## PE 18:0_24:6

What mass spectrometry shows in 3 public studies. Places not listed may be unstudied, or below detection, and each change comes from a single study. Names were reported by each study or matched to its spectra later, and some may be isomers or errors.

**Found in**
liver (Mus musculus) [2 studies]
HEK293 cells (Homo sapiens) [1 study]
brain (Mus musculus) [1 study]